Aconitate hydratase, mitochondrial (5580315), Aedes aegypti [Q16KR4]

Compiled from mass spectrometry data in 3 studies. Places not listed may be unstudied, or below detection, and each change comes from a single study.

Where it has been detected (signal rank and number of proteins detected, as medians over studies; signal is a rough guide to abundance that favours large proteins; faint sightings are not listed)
  testis (Aedes aegypti with Wolbachia pipientis): no. 15 of 2400 (1 study)
  embryo (Aedes aegypti with Wolbachia pipientis): no. 29 of 1000 (1 study)
  adult female: no. 20 of 450 (1 study)
  larva: no. 91 of 860 (1 study)
  Aag-2 cells: no. 610 of 1400 (1 study)
  Aag-2 cells (Aedes aegypti with Chikungunya virus): no. 650 of 1300 (1 study)